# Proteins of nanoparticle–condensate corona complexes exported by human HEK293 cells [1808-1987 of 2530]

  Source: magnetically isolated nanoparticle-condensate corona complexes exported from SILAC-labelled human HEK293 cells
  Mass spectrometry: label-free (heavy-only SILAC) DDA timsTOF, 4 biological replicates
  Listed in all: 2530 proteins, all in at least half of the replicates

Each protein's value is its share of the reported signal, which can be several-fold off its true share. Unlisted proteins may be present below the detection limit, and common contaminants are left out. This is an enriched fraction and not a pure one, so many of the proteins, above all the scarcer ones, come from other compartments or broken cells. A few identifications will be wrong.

gene	protein id	name	abundance (ppm)	detected in	known location
STAM	Q92783	Signal transducing adapter molecule 1	35	4/4	cytoplasm and early endosome membrane
RSRC1	Q96IZ7	Serine/Arginine-related protein 53	35	4/4	nucleus and cytoplasm
TIMM8B	Q9Y5J9	Mitochondrial import inner membrane translocase subunit Tim8 B	35	4/4	mitochondrion
VARS2	B7ZL25	Valine--tRNA ligase, mitochondrial	35	4/4	
APOOL	Q6UXV4	MICOS complex subunit MIC27	35	4/4	mitochondrion
LRRC47	Q8N1G4	Leucine-rich repeat-containing protein 47	35	4/4	
MOSPD2	Q8NHP6	Motile sperm domain-containing protein 2	35	4/4	endoplasmic reticulum
PMPCB	O75439	Mitochondrial-processing peptidase subunit beta	35	4/4	mitochondrion
MMS19	Q96T76	MMS19 nucleotide excision repair protein homolog	35	4/4	nucleus and cytoplasm
BRD3	Q15059	Bromodomain-containing protein 3	35	4/4	nucleus and chromosome
CD2AP	Q9Y5K6	CD2-associated protein	35	4/4	cytoplasm and cytoskeleton
LRRC1	Q9BTT6	Leucine-rich repeat-containing protein 1	35	4/4	cytoplasm and membrane
TBC1D10B	Q4KMP7	TBC1 domain family member 10B	35	4/4	cytoplasm and cell membrane
LLPH	Q9BRT6	Protein LLP homolog	35	4/4	nucleus and nucleolus
MTA3	Q9BTC8	Metastasis-associated protein MTA3	35	4/4	nucleus and cytoplasm
PRPF31	Q8WWY3	U4/U6 small nuclear ribonucleoprotein Prp31	35	4/4	nucleus and cajal body
XAB2	Q9HCS7	Pre-mRNA-splicing factor SYF1	35	4/4	nucleus
RO60	P10155	RNA-binding protein RO60	35	4/4	cytoplasm
XRCC1	P18887	DNA repair protein XRCC1	35	4/4	nucleus and chromosome
EPHB4/EPHB3	P54760	Ephrin type-B receptor 4	34	4/4	cell membrane
KIF14	Q15058	Kinesin-like protein KIF14	34	4/4	nucleus and cytoplasm
CANT1	Q8WVQ1	Soluble calcium-activated nucleotidase 1	34	4/4	endoplasmic reticulum and Golgi
USE1	Q9NZ43	Vesicle transport protein USE1	34	4/4	endoplasmic reticulum
SMU1	Q2TAY7	WD40 repeat-containing protein SMU1	34	4/4	cytoplasm and nucleus
VIRMA	Q69YN4	Protein virilizer homolog	34	4/4	nucleus and nucleoplasm
NVL	O15381	Nuclear valosin-containing protein-like	34	4/4	nucleus and nucleoplasm
PTBP3	O95758	Polypyrimidine tract-binding protein 3	34	4/4	
COPS8	Q99627	COP9 signalosome complex subunit 8	34	4/4	cytoplasm and nucleus
SLC30A9	Q6PML9	Proton-coupled zinc antiporter SLC30A9, mitochondrial	34	4/4	mitochondrion and nucleus
FTH1	P02794	Ferritin heavy chain	34	4/4	cytoplasm and lysosome
LAS1L	Q9Y4W2	Ribosomal biogenesis protein LAS1L	34	4/4	nucleus and nucleolus
G6PD	P11413	Glucose-6-phosphate 1-dehydrogenase	34	4/4	cytoplasm and cytosol
TMEM201	Q5SNT2	Transmembrane protein 201	34	4/4	nucleus and cytoplasm
TOM1	O60784	Target of Myb1 membrane trafficking protein	34	4/4	cytoplasm and endosome membrane
PAK2/PAK1/PAK3	Q13177	Serine/threonine-protein kinase PAK 2	34	4/4	cytoplasm and nucleus
APPL1	Q9UKG1	DCC-interacting protein 13-alpha	34	4/4	early endosome membrane and nucleus
ESYT2	A0FGR8	Extended synaptotagmin-2	34	4/4	cell membrane and endoplasmic reticulum
DYNC1LI2	O43237	Cytoplasmic dynein 1 light intermediate chain 2	34	4/4	cytoplasm and cytoskeleton
TRIP13	Q15645	Pachytene checkpoint protein 2 homolog	34	4/4	
PSMD14	O00487	26S proteasome non-ATPase regulatory subunit 14	34	4/4	
EMC7	Q9NPA0	Endoplasmic reticulum membrane protein complex subunit 7	34	4/4	endoplasmic reticulum
CCN1	O00622	CCN family member 1	34	4/4	secreted
DNAJB1	P25685	DnaJ homolog subfamily B member 1	34	4/4	cytoplasm and nucleus
TPM4	P67936	Tropomyosin alpha-4 chain	34	4/4	cytoplasm and cytoskeleton
UBQLN1	Q9UMX0	Ubiquilin-1	33	4/4	cytoplasm and nucleus
UTP18	Q9Y5J1	U3 small nucleolar RNA-associated protein 18 homolog	33	4/4	nucleus and nucleolus
SRPK2	P78362	SRSF protein kinase 2	33	4/4	cytoplasm and nucleus
PDCD11	Q14690	Protein RRP5 homolog	33	4/4	nucleus and nucleolus
STAT3	P40763	Signal transducer and activator of transcription 3	33	4/4	cytoplasm and nucleus
PSMG1	O95456	Proteasome assembly chaperone 1	33	4/4	cytoplasm and endoplasmic reticulum
EXOSC1	Q9Y3B2	Exosome complex component CSL4	33	3/4	nucleus and nucleolus
GNL2	Q13823	Nucleolar GTP-binding protein 2	33	4/4	nucleus and nucleolus
EIF2B5	Q13144	Translation initiation factor eIF2B subunit epsilon	33	4/4	cytoplasm and cytosol
ELMOD2	Q8IZ81	ELMO domain-containing protein 2	33	4/4	
RPRD1B	Q9NQG5	Regulation of nuclear pre-mRNA domain-containing protein 1B	33	4/4	nucleus
ANKHD1	Q8IWZ3	Ankyrin repeat and KH domain-containing protein 1	33	4/4	cytoplasm
TMEM165	Q9HC07	Putative divalent cation/proton antiporter TMEM165	33	4/4	Golgi
MAN2A1	Q16706	Alpha-mannosidase 2	33	4/4	Golgi
GOLGA2	Q08379	Golgin subfamily A member 2	33	4/4	Golgi and endoplasmic reticulum
TALDO1	P37837	Transaldolase	33	4/4	nucleus and cytoplasm
CNPY3	Q9BT09	Protein canopy homolog 3	33	4/4	endoplasmic reticulum
SKIC2	Q15477	Superkiller complex protein 2	33	4/4	nucleus and cytoplasm
TJP2	Q9UDY2	Tight junction protein 2	33	4/4	cell junction and adherens junction
ATP11C	Q8NB49	Phospholipid-transporting ATPase IG	32	4/4	cell membrane and endoplasmic reticulum
ITGA6	P23229	Integrin alpha-6	32	4/4	cell membrane
QRSL1	Q9H0R6	Glutamyl-tRNA(Gln) amidotransferase subunit A, mitochondrial	32	4/4	mitochondrion
STXBP3	O00186	Syntaxin-binding protein 3	32	4/4	cytoplasm and cytosol
ASNS	P08243	Asparagine synthetase [glutamine-hydrolyzing]	32	4/4	
NUDT19	A8MXV4	Acyl-coenzyme A diphosphatase NUDT19	32	4/4	peroxisome
FH	P07954	Fumarate hydratase, mitochondrial	32	4/4	mitochondrion and cytoplasm
GHITM	Q9H3K2	Growth hormone-inducible transmembrane protein	32	4/4	mitochondrion
GABPA	Q06546	GA-binding protein alpha chain	32	4/4	nucleus
TRUB1	Q8WWH5	Pseudouridylate synthase TRUB1	32	3/4	nucleus and cytoplasm
PCM1	Q15154	Pericentriolar material 1 protein	32	4/4	cytoplasm and cytoskeleton
EGFR	P00533	Epidermal growth factor receptor	32	4/4	cell membrane and endoplasmic reticulum
FANCI	Q9NVI1	Fanconi anemia group I protein	32	4/4	nucleus and cytoplasm
TRMT2A	Q8IZ69	tRNA (uracil-5-)-methyltransferase homolog A	32	4/4	cytoplasm and cytosol
LDLR	P01130	Low-density lipoprotein receptor	32	4/4	cell membrane and membrane
XPO5	Q9HAV4	Exportin-5	32	4/4	nucleus and cytoplasm
PNO1	Q9NRX1	RNA-binding protein PNO1	32	4/4	nucleus and nucleolus
KDSR	Q06136	3-ketodihydrosphingosine reductase	32	4/4	endoplasmic reticulum
NUDCD3	Q8IVD9	NudC domain-containing protein 3	32	4/4	
SCAF1	Q9H7N4	Splicing factor, arginine/serine-rich 19	32	4/4	nucleus
DST	Q03001	Dystonin	32	4/4	cytoplasm and cytoskeleton
STX18	Q9P2W9	Syntaxin-18	32	3/4	endoplasmic reticulum and Golgi
DNMT1	P26358	DNA (cytosine-5)-methyltransferase 1	32	4/4	nucleus
SEC23IP	Q9Y6Y8	SEC23-interacting protein	32	4/4	cytoplasmic vesicle and copii-coated vesicle membrane
CNOT11	Q9UKZ1	CCR4-NOT transcription complex subunit 11	31	4/4	cytoplasm and nucleus
ADRM1	Q16186	Proteasomal ubiquitin receptor ADRM1	31	4/4	cytoplasm and nucleus
LAMTOR2	Q9Y2Q5	Ragulator complex protein LAMTOR2	31	4/4	late endosome membrane and lysosome
MRPL39	Q9NYK5	Large ribosomal subunit protein mL39	31	4/4	mitochondrion
COQ8B	Q96D53	Atypical kinase COQ8B, mitochondrial	31	4/4	mitochondrion and cytoplasm
NPEPPS	P55786	Puromycin-sensitive aminopeptidase	31	4/4	cytoplasm and cytosol
PLRG1	O43660	Pleiotropic regulator 1	31	4/4	nucleus
AK2	P54819	Adenylate kinase 2, mitochondrial	31	4/4	mitochondrion
SEPTIN7	Q16181	Septin-7	31	4/4	cytoplasm and chromosome
NTMT1	Q9BV86	N-terminal Xaa-Pro-Lys N-methyltransferase 1	31	4/4	nucleus
FKBP9	O95302	Peptidyl-prolyl cis-trans isomerase FKBP9	31	4/4	endoplasmic reticulum
PAPSS2	O95340	Bifunctional 3'-phosphoadenosine 5'-phosphosulfate synthase 2	31	4/4	
CHCHD4	Q8N4Q1	Mitochondrial intermembrane space import and assembly protein 40	31	4/4	mitochondrion
FAM120C	Q9NX05	Constitutive coactivator of PPAR-gamma-like protein 2	31	4/4	
PPP6C	O00743	Serine/threonine-protein phosphatase 6 catalytic subunit	31	4/4	mitochondrion and cytoplasm
WDR1	O75083	WD repeat-containing protein 1	31	4/4	cytoplasm and cytoskeleton
DIMT1	Q9UNQ2	Dimethyladenosine transferase	31	4/4	nucleus and nucleoplasm
SPPL2A	Q8TCT8	Signal peptide peptidase-like 2A	31	4/4	late endosome membrane and lysosome
WDR77	Q9BQA1	Methylosome protein WDR77	30	4/4	nucleus and cytoplasm
DCP1A	Q9NPI6	mRNA-decapping enzyme 1A	30	4/4	cytoplasm and p-body
GGT3P/GGT1/GGTLC2/…	A6NGU5	Putative glutathione hydrolase 3 proenzyme	30	4/4	membrane
DGCR8	Q8WYQ5	Microprocessor complex subunit DGCR8	30	4/4	nucleus and nucleolus
NT5C3A	Q9H0P0	Cytosolic 5'-nucleotidase 3A	30	4/4	cytoplasm and endoplasmic reticulum
CUL4B	Q13620	Cullin-4B	30	4/4	cytoplasm and nucleus
SMIM20	Q8N5G0	Small integral membrane protein 20	30	4/4	mitochondrion and secreted
EIF2S1	P05198	Eukaryotic translation initiation factor 2 subunit 1	30	4/4	cytoplasm and stress granule
EIF5B	O60841	Eukaryotic translation initiation factor 5B	30	4/4	cytoplasm
SHCBP1	Q8NEM2	SHC SH2 domain-binding protein 1	30	4/4	midbody and cytoplasm
TTK	P33981	Dual specificity protein kinase TTK	30	4/4	
RRP1	P56182	Ribosomal RNA processing protein 1 homolog A	30	4/4	nucleus and nucleolus
ALG9	Q9H6U8	Alpha-1,2-mannosyltransferase ALG9	30	4/4	endoplasmic reticulum
PRMT5	O14744	Protein arginine N-methyltransferase 5	30	4/4	cytoplasm and nucleus
UBE2O	Q9C0C9	(E3-independent) E2 ubiquitin-conjugating enzyme	30	4/4	cytoplasm and nucleus
PPIL1	Q9Y3C6	Peptidyl-prolyl cis-trans isomerase-like 1	30	4/4	nucleus
CNOT9	Q92600	CCR4-NOT transcription complex subunit 9	30	4/4	nucleus and cytoplasm
SNTB2	Q13425	Beta-2-syntrophin	30	4/4	membrane and cytoplasmic vesicle
SUGT1	Q9Y2Z0	Protein SGT1 homolog	30	4/4	cytoplasm and nucleus
ADPGK	Q9BRR6	ADP-dependent glucokinase	30	4/4	secreted
ANXA3	P12429	Annexin A3	30	4/4	
OXCT1	P55809	Succinyl-CoA:3-ketoacid coenzyme A transferase 1, mitochondrial	30	4/4	mitochondrion
FBRS	Q9HAH7	Probable fibrosin-1	30	4/4	
VPS52	Q8N1B4	Vacuolar protein sorting-associated protein 52 homolog	30	4/4	Golgi and endosome membrane
WDR82	Q6UXN9	WD repeat-containing protein 82	30	4/4	nucleus and chromosome
HGS	O14964	Hepatocyte growth factor-regulated tyrosine kinase substrate	29	4/4	cytoplasm and early endosome membrane
FLII	Q13045	Protein flightless-1 homolog	29	4/4	nucleus and cytoplasm
POLR2C	P19387	DNA-directed RNA polymerase II subunit RPB3	29	4/4	nucleus
HPCAL1	P37235	Hippocalcin-like protein 1	29	4/4	membrane
TMEM126A	Q9H061	Transmembrane protein 126A	29	4/4	mitochondrion
RBM10	P98175	RNA-binding protein 10	29	4/4	nucleus
PIP4P1	Q86T03	Type 1 phosphatidylinositol 4,5-bisphosphate 4-phosphatase	29	4/4	late endosome membrane and lysosome
PRNP	P04156	Major prion protein	29	4/4	cell membrane and Golgi
EPS15L1	Q9UBC2	Epidermal growth factor receptor substrate 15-like 1	29	4/4	cell membrane and nucleus
UQCRQ	O14949	Cytochrome b-c1 complex subunit 8	29	4/4	mitochondrion
PRSS12	P56730	Neurotrypsin	29	4/4	secreted
PDK3	Q15120	[Pyruvate dehydrogenase (acetyl-transferring)] kinase isozyme 3, mitochondrial	29	4/4	mitochondrion
PDK1	Q15118	[Pyruvate dehydrogenase (acetyl-transferring)] kinase isozyme 1, mitochondrial	29	4/4	mitochondrion
P3H1	Q32P28	Prolyl 3-hydroxylase 1	29	4/4	endoplasmic reticulum and secreted
MYADM	Q96S97	Myeloid-associated differentiation marker	29	4/4	membrane
PLIN3	O60664	Perilipin-3	29	4/4	lipid droplet and endosome membrane
CLIC4	Q9Y696	Chloride intracellular channel protein 4	29	4/4	cytoplasm and cytoskeleton
ARF5	P84085	ADP-ribosylation factor 5	29	4/4	Golgi and cytoplasm
TPBG	Q13641	Trophoblast glycoprotein	29	4/4	cell membrane
LAMA5	O15230	Laminin subunit alpha-5	29	4/4	secreted and extracellular space
RBM12B	Q8IXT5	RNA-binding protein 12B	28	4/4	
ETFDH	Q16134	Electron transfer flavoprotein-ubiquinone oxidoreductase, mitochondrial	28	4/4	mitochondrion
POLD1	P28340	DNA polymerase delta catalytic subunit	28	4/4	nucleus
EXOSC4	Q9NPD3	Exosome complex component RRP41	28	4/4	cytoplasm and nucleus
MSI2	Q96DH6	RNA-binding protein Musashi homolog 2	28	4/4	cytoplasm
LAP3	P28838	Cytosol aminopeptidase	28	4/4	cytoplasm
MRPL18	Q9H0U6	Large ribosomal subunit protein uL18m	28	4/4	mitochondrion
PSMD8	P48556	26S proteasome non-ATPase regulatory subunit 8	28	4/4	
DCP2	Q8IU60	m7GpppN-mRNA hydrolase	28	4/4	cytoplasm and p-body
OSBP	P22059	Oxysterol-binding protein 1	28	4/4	cytoplasm and cytosol
HSPE1-MOB4	S4R3N1	10 kDa heat shock protein, mitochondrial	28	4/4	
MAP1S	Q66K74	Microtubule-associated protein 1S	28	4/4	nucleus and cytoplasm
AP2A2	O94973	AP-2 complex subunit alpha-2	28	4/4	cell membrane and membrane
RAB2B	Q8WUD1	Ras-related protein Rab-2B	28	4/4	cell membrane and endoplasmic reticulum
MRPL3	P09001	Large ribosomal subunit protein uL3m	28	4/4	mitochondrion
OGT	O15294	UDP-N-acetylglucosamine--peptide N-acetylglucosaminyltransferase 110 kDa subunit	28	4/4	nucleus and cytoplasm
DYNC1LI1	Q9Y6G9	Cytoplasmic dynein 1 light intermediate chain 1	28	4/4	cytoplasm and chromosome
WASL	O00401	Actin nucleation-promoting factor WASL	28	3/4	cytoplasm and cytoskeleton
DPY19L3	Q6ZPD9	Protein C-mannosyl-transferase DPY19L3	28	4/4	endoplasmic reticulum
SMPD4	Q9NXE4	Sphingomyelin phosphodiesterase 4	27	4/4	endoplasmic reticulum and Golgi
GOLGA3	Q08378	Golgin subfamily A member 3	27	4/4	cytoplasm and Golgi
AKR7A2	O43488	Aflatoxin B1 aldehyde reductase member 2	27	4/4	mitochondrion and Golgi
NCAPG	Q9BPX3	Condensin complex subunit 3	27	4/4	nucleus and cytoplasm
CHMP4B	Q9H444	Charged multivesicular body protein 4b	27	4/4	cytoplasm and cytosol
ELOA	Q14241	Elongin-A	27	4/4	nucleus
ATIC	P31939	Bifunctional purine biosynthesis protein ATIC	27	4/4	cytoplasm and cytosol
GPS1	Q13098	COP9 signalosome complex subunit 1	27	4/4	cytoplasm and nucleus
WDR5	P61964	WD repeat-containing protein 5	27	4/4	nucleus
RPUSD3	Q6P087	Mitochondrial mRNA pseudouridine synthase RPUSD3	27	4/4	mitochondrion
ARL2	P36404	ADP-ribosylation factor-like protein 2	27	4/4	mitochondrion and cytoplasm